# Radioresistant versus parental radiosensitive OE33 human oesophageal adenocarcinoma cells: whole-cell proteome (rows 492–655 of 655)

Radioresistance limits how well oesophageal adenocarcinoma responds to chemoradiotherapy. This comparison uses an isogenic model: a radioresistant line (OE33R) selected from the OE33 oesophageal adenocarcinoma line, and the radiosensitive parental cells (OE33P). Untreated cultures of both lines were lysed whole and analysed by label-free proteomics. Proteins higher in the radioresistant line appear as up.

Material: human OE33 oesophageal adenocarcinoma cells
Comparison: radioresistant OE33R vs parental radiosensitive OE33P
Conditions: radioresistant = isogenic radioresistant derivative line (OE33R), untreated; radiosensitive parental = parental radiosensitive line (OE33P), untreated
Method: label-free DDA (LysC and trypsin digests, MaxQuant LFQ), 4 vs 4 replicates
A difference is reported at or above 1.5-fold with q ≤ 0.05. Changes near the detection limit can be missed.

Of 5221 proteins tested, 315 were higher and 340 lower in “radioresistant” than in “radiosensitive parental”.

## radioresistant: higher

| gene | accession | description | factor | same direction in |
| --- | --- | --- | --- | --- |
| APOBEC3C | Q9NRW3 | DNA dC->dU-editing enzyme APOBEC-3C | 1.6x | 4/4 |
| LARGE2 | Q8N3Y3 | Xylosyl- and glucuronyltransferase LARGE2 | 1.6x | 4/4 |
| SCO1 | O75880 | Protein SCO1 homolog, mitochondrial | 1.6x | 3/3 |
| GNG12 | Q9UBI6 | Guanine nucleotide-binding protein G(I)/G(S)/G(O) subunit gamma-12 | 1.6x | 4/4 |
| IPO7 | O95373 | Importin-7 | 1.6x | 4/4 |
| CHMP2B | Q9UQN3 | Charged multivesicular body protein 2b | 1.6x | 4/4 |
| RNF169 | Q8NCN4 | E3 ubiquitin-protein ligase RNF169 | 1.6x | 4/4 |
| NAA15 | Q9BXJ9 | N-alpha-acetyltransferase 15, NatA auxiliary subunit | 1.6x | 4/4 |
| HIKESHI | Q53FT3 | Protein Hikeshi | 1.6x | 4/4 |
| ENOPH1 | Q9UHY7 | Enolase-phosphatase E1 | 1.6x | 4/4 |
| UNG | P13051 | Uracil-DNA glycosylase | 1.5x | 4/4 |
| CLPTM1L | Q96KA5 | Lipid scramblase CLPTM1L | 1.5x | 4/4 |
| XPO7 | Q9UIA9 | Exportin-7 | 1.5x | 4/4 |
| EPPK1 | P58107 | Epiplakin | 1.5x | 4/4 |
| EPS8 | Q12929 | Epidermal growth factor receptor kinase substrate 8 | 1.5x | 4/4 |
| IARS1 | P41252 | Isoleucine--tRNA ligase, cytoplasmic | 1.5x | 4/4 |
| PSPC1 | Q8WXF1 | Paraspeckle component 1 | 1.5x | 4/4 |
| SDCBP | O00560 | Syntenin-1 | 1.5x | 4/4 |
| EXOSC9 | Q06265 | Exosome complex component RRP45 | 1.5x | 4/4 |
| PHRF1 | Q9P1Y6 | PHD and RING finger domain-containing protein 1 | 1.5x | 4/4 |
| USP3 | Q9Y6I4 | Ubiquitin carboxyl-terminal hydrolase 3 | 1.5x | 4/4 |
| GLO1 | Q04760 | Lactoylglutathione lyase | 1.5x | 4/4 |
| ALG5 | Q9Y673 | Dolichyl-phosphate beta-glucosyltransferase | 1.5x | 4/4 |
| ALG9 | Q9H6U8 | Alpha-1,2-mannosyltransferase ALG9 | 1.5x | 4/4 |
| SLAIN2 | Q9P270 | SLAIN motif-containing protein 2 | 1.5x | 4/4 |
| ABRACL | Q9P1F3 | Costars family protein ABRACL | 1.5x | 4/4 |
| ADPRS | Q9NX46 | ADP-ribosylhydrolase ARH3 | 1.5x | 4/4 |
| FRMD8 | Q9BZ67 | FERM domain-containing protein 8 | 1.5x | 4/4 |
| XPNPEP3 | Q9NQH7 | Xaa-Pro aminopeptidase 3 | 1.5x | 2/2 |
| CARNMT1 | Q8N4J0 | Carnosine N-methyltransferase | 1.5x | 4/4 |
| NUDT22 | Q9BRQ3 | Uridine diphosphate glucose pyrophosphatase NUDT22 | 1.5x | 3/3 |
| FECH | P22830 | Ferrochelatase, mitochondrial | 1.5x | 4/4 |
| RRAS2 | P62070 | Ras-related protein R-Ras2 | 1.5x | 4/4 |
| CTPS1 | P17812 | CTP synthase 1 | 1.5x | 4/4 |
| DVL2 | O14641 | Segment polarity protein dishevelled homolog DVL-2 | 1.5x | 3/3 |
| DLST | P36957 | Dihydrolipoyllysine-residue succinyltransferase component of 2-oxoglutarate dehydrogenase complex, mitochondrial | 1.5x | 4/4 |
| LACTB2 | Q53H82 | Endoribonuclease LACTB2 | 1.5x | 4/4 |
| DCPS | Q96C86 | m7GpppX diphosphatase | 1.5x | 4/4 |
| BCL10 | O95999 | B-cell lymphoma/leukemia 10 | 1.5x | 4/4 |
| RNASEH2A | O75792 | Ribonuclease H2 subunit A | 1.5x | 4/4 |
| MIDEAS | Q6PJG2 | Mitotic deacetylase-associated SANT domain protein | 1.5x | 4/4 |
| NAA10 | P41227 | N-alpha-acetyltransferase 10 | 1.5x | 4/4 |
| ACOT1/ACOT2 | Q86TX2 | Acyl-coenzyme A thioesterase 1 | 1.5x | 4/4 |
| APPL1 | Q9UKG1 | DCC-interacting protein 13-alpha | 1.5x | 4/4 |
| COG2 | Q14746 | Conserved oligomeric Golgi complex subunit 2 | 1.5x | 3/3 |
| CUTA | O60888 | Protein CutA | 1.5x | 4/4 |
| EEF1B2 | P24534 | Elongation factor 1-beta | 1.5x | 4/4 |
| STIM1 | Q13586 | Stromal interaction molecule 1 | 1.5x | 4/4 |
| SPTBN2 | O15020 | Spectrin beta chain, non-erythrocytic 2 | 1.5x | 4/4 |
| NIT2 | Q9NQR4 | Omega-amidase NIT2 | 1.5x | 4/4 |
| CDCA5 | Q96FF9 | Sororin | 1.5x | 3/3 |
| NUDT8 | Q8WV74 | Mitochondrial coenzyme A diphosphatase NUDT8 | 1.5x | 4/4 |
| SLC16A3 | O15427 | Monocarboxylate transporter 4 | 1.5x | 4/4 |
| MBD2 | Q9UBB5 | Methyl-CpG-binding domain protein 2 | 1.5x | 4/4 |
| ACLY | P53396 | ATP-citrate synthase | 1.5x | 4/4 |
| COG8 | Q96MW5 | Conserved oligomeric Golgi complex subunit 8 | 1.5x | 4/4 |
| CCDC134 | Q9H6E4 | Coiled-coil domain-containing protein 134 | 1.5x | 4/4 |
| RANBP1 | P43487 | Ran-specific GTPase-activating protein | 1.5x | 4/4 |
| RAB5C | P51148 | Ras-related protein Rab-5C | 1.5x | 4/4 |
| NAGA | P17050 | Alpha-N-acetylgalactosaminidase | 1.5x | 4/4 |
| GBE1 | Q04446 | 1,4-alpha-glucan-branching enzyme | 1.5x | 4/4 |
| ARF6 | P62330 | ADP-ribosylation factor 6 | 1.5x | 4/4 |
| PAXX | Q9BUH6 | Protein PAXX | 1.5x | 4/4 |
| ZPR1 | O75312 | Zinc finger protein ZPR1 | 1.5x | 4/4 |
| ATP1B1 | P05026 | Sodium/potassium-transporting ATPase subunit beta-1 | 1.5x | 4/4 |
| HECTD3 | Q5T447 | E3 ubiquitin-protein ligase HECTD3 | 1.5x | 4/4 |
| MRPL53 | Q96EL3 | Large ribosomal subunit protein mL53 | 1.5x | 4/4 |

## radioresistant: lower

| gene name | accession | protein | factor | same direction in |
| --- | --- | --- | --- | --- |
| HSBP1 | O75506 | Heat shock factor-binding protein 1 | 1.6x | 4/4 |
| ATP1B3 | P54709 | Sodium/potassium-transporting ATPase subunit beta-3 | 1.6x | 4/4 |
| DCAF7 | P61962 | DDB1- and CUL4-associated factor 7 | 1.6x | 4/4 |
| HDDC2 | Q7Z4H3 | 5'-deoxynucleotidase HDDC2 | 1.6x | 3/3 |
| C8orf82 | Q6P1X6 | UPF0598 protein C8orf82 | 1.6x | 4/4 |
| MIEN1 | Q9BRT3 | Migration and invasion enhancer 1 | 1.6x | 4/4 |
| LPCAT4 | Q643R3 | Lysophospholipid acyltransferase LPCAT4 | 1.6x | 4/4 |
| NOSIP | Q9Y314 | Nitric oxide synthase-interacting protein | 1.6x | 4/4 |
| LANCL2 | Q9NS86 | LanC-like protein 2 | 1.6x | 4/4 |
| GOLIM4 | O00461 | Golgi integral membrane protein 4 | 1.6x | 4/4 |
| POMP | Q9Y244 | Proteasome maturation protein | 1.6x | 4/4 |
| GAN | Q9H2C0 | Gigaxonin | 1.6x | 3/3 |
| ARMC10 | Q8N2F6 | Armadillo repeat-containing protein 10 | 1.6x | 4/4 |
| DDX43 | Q9NXZ2 | Probable ATP-dependent RNA helicase DDX43 | 1.6x | 4/4 |
| ITGA6 | P23229 | Integrin alpha-6 | 1.6x | 4/4 |
| ZWINT | O95229 | Outer kinetochore KNL1 complex subunit ZWINT | 1.6x | 4/4 |
| TRIM21 | P19474 | E3 ubiquitin-protein ligase TRIM21 | 1.6x | 4/4 |
| MFF | Q9GZY8 | Mitochondrial fission factor | 1.6x | 4/4 |
| SDHAF2 | Q9NX18 | Succinate dehydrogenase assembly factor 2, mitochondrial | 1.6x | 3/3 |
| ALG10B/ALG10 | Q5I7T1 | Dol-P-Glc:Glc(2)Man(9)GlcNAc(2)-PP-Dol alpha-1,2-glucosyltransferase | 1.6x | 3/3 |
| PIP4K2B | P78356 | Phosphatidylinositol 5-phosphate 4-kinase type-2 beta | 1.6x | 4/4 |
| PRKD2 | Q9BZL6 | Serine/threonine-protein kinase D2 | 1.6x | 4/4 |
| HMGN1 | P05114 | Non-histone chromosomal protein HMG-14 | 1.6x | 4/4 |
| CMIP | Q8IY22 | C-Maf-inducing protein | 1.6x | 4/4 |
| CDK5RAP3 | Q96JB5 | CDK5 regulatory subunit-associated protein 3 | 1.6x | 4/4 |
| IQGAP3 | Q86VI3 | Ras GTPase-activating-like protein IQGAP3 | 1.6x | 4/4 |
| KRIT1 | O00522 | Krev interaction trapped protein 1 | 1.6x | 4/4 |
| CARD11 | Q9BXL7 | Caspase recruitment domain-containing protein 11 | 1.6x | 4/4 |
| RHBDD2 | Q6NTF9 | Rhomboid domain-containing protein 2 | 1.6x | 4/4 |
| LRIF1 | Q5T3J3 | Ligand-dependent nuclear receptor-interacting factor 1 | 1.6x | 4/4 |
| ORC1 | Q13415 | Origin recognition complex subunit 1 | 1.6x | 4/4 |
| ARID2 | Q68CP9 | AT-rich interactive domain-containing protein 2 | 1.6x | 4/4 |
| ANKRD22 | Q5VYY1 | Ankyrin repeat domain-containing protein 22 | 1.6x | 4/4 |
| RAB8A | P61006 | Ras-related protein Rab-8A | 1.6x | 4/4 |
| DDRGK1 | Q96HY6 | DDRGK domain-containing protein 1 | 1.6x | 4/4 |
| FAM83H | Q6ZRV2 | Protein FAM83H | 1.6x | 4/4 |
| TMEM168 | Q9H0V1 | Transmembrane protein 168 | 1.6x | 2/2 |
| KLHL11 | Q9NVR0 | Kelch-like protein 11 | 1.6x | 4/4 |
| PRR14 | Q9BWN1 | Proline-rich protein 14 | 1.6x | 2/2 |
| SLC25A40 | Q8TBP6 | Mitochondrial glutathione transporter SLC25A40 | 1.6x | 4/4 |
| PLOD3 | O60568 | Multifunctional procollagen lysine hydroxylase and glycosyltransferase LH3 | 1.6x | 4/4 |
| DNMBP | Q6XZF7 | Dynamin-binding protein | 1.6x | 4/4 |
| DNTTIP1 | Q9H147 | Deoxynucleotidyltransferase terminal-interacting protein 1 | 1.6x | 4/4 |
| H1-4 | P10412 | Histone H1.4 | 1.6x | 4/4 |
| CFDP1 | Q9UEE9 | Craniofacial development protein 1 | 1.6x | 3/3 |
| CEP55 | Q53EZ4 | Centrosomal protein of 55 kDa | 1.6x | 4/4 |
| TBCC | Q15814 | Tubulin-specific chaperone C | 1.6x | 3/3 |
| CDK6 | Q00534 | Cyclin-dependent kinase 6 | 1.6x | 4/4 |
| IRF5 | Q13568 | Interferon regulatory factor 5 | 1.6x | 3/3 |
| STEAP3 | Q658P3 | Metalloreductase STEAP3 | 1.6x | 4/4 |
| NUCB1 | Q02818 | Nucleobindin-1 | 1.6x | 4/4 |
| FERMT1 | Q9BQL6 | Fermitin family homolog 1 | 1.6x | 4/4 |
| JUP | P14923 | Junction plakoglobin | 1.6x | 4/4 |
| NME6 | O75414 | Nucleoside diphosphate kinase 6 | 1.6x | 4/4 |
| RING1 | Q06587 | E3 ubiquitin-protein ligase RING1 | 1.6x | 4/4 |
| CTPS2 | Q9NRF8 | CTP synthase 2 | 1.6x | 4/4 |
| SLC49A4 | Q96SL1 | Solute carrier family 49 member 4 | 1.6x | 4/4 |
| YIF1A | O95070 | Protein YIF1A | 1.5x | 4/4 |
| SELENOS | Q9BQE4 | Selenoprotein S | 1.5x | 4/4 |
| ME1 | P48163 | NADP-dependent malic enzyme | 1.5x | 4/4 |
| DSG2 | Q14126 | Desmoglein-2 | 1.5x | 4/4 |
| MED27 | Q6P2C8 | Mediator of RNA polymerase II transcription subunit 27 | 1.5x | 4/4 |
| CHAC2 | Q8WUX2 | Glutathione-specific gamma-glutamylcyclotransferase 2 | 1.5x | 4/4 |
| ZNHIT1 | O43257 | Zinc finger HIT domain-containing protein 1 | 1.5x | 4/4 |
| PLEK2 | Q9NYT0 | Pleckstrin-2 | 1.5x | 4/4 |
| SNAP23 | O00161 | Synaptosomal-associated protein 23 | 1.5x | 4/4 |
| CNN2 | Q99439 | Calponin-2 | 1.5x | 4/4 |
| DSTN | P60981 | Destrin | 1.5x | 4/4 |
| SYK | P43405 | Tyrosine-protein kinase SYK | 1.5x | 4/4 |
| RTN4 | Q9NQC3 | Reticulon-4 | 1.5x | 4/4 |
| FSCN1 | Q16658 | Fascin | 1.5x | 4/4 |
| GRB7 | Q14451 | Growth factor receptor-bound protein 7 | 1.5x | 4/4 |
| HSD17B4 | P51659 | Peroxisomal multifunctional enzyme type 2 | 1.5x | 4/4 |
| LIMS1 | P48059 | LIM and senescent cell antigen-like-containing domain protein 1 | 1.5x | 4/4 |
| PPIC | P45877 | Peptidyl-prolyl cis-trans isomerase C | 1.5x | 4/4 |
| SEC22B | O75396 | Vesicle-trafficking protein SEC22b | 1.5x | 4/4 |
| CCDC97 | Q96F63 | Coiled-coil domain-containing protein 97 | 1.5x | 2/2 |
| PCGF2 | P35227 | Polycomb group RING finger protein 2 | 1.5x | 2/2 |
| STX4 | Q12846 | Syntaxin-4 | 1.5x | 4/4 |
| PTK7 | Q13308 | Inactive tyrosine-protein kinase 7 | 1.5x | 4/4 |
| IMPACT | Q9P2X3 | Protein IMPACT | 1.5x | 4/4 |
| DPM3 | Q9P2X0 | Dolichol-phosphate mannosyltransferase subunit 3 | 1.5x | 4/4 |
| C19orf53 | Q9UNZ5 | Leydig cell tumor 10 kDa protein homolog | 1.5x | 4/4 |
| SF3B5 | Q9BWJ5 | Splicing factor 3B subunit 5 | 1.5x | 4/4 |
| PNPLA6 | Q8IY17 | Patatin-like phospholipase domain-containing protein 6 | 1.5x | 4/4 |
| SLK | Q9H2G2 | STE20-like serine/threonine-protein kinase | 1.5x | 4/4 |
| DERA | Q9Y315 | Deoxyribose-phosphate aldolase | 1.5x | 4/4 |
| GOPC | Q9HD26 | Golgi-associated PDZ and coiled-coil motif-containing protein | 1.5x | 4/4 |
| SS18 | Q15532 | Protein SSXT | 1.5x | 2/2 |
| PLPP6 | Q8IY26 | Polyisoprenoid diphosphate/phosphate phosphohydrolase PLPP6 | 1.5x | 4/4 |
| FAM234A | Q9H0X4 | Protein FAM234A | 1.5x | 4/4 |
| TRPM4 | Q8TD43 | Transient receptor potential cation channel subfamily M member 4 | 1.5x | 4/4 |
| POM121C | A8CG34 | Nuclear envelope pore membrane protein POM 121C | 1.5x | 4/4 |
| CTCF | P49711 | Transcriptional repressor CTCF | 1.5x | 4/4 |
| PSME3IP1 | Q9GZU8 | PSME3-interacting protein | 1.5x | 4/4 |
| GGCX | P38435 | Vitamin K-dependent gamma-carboxylase | 1.5x | 4/4 |
| ATP2C1 | P98194 | Calcium-transporting ATPase type 2C member 1 | 1.5x | 4/4 |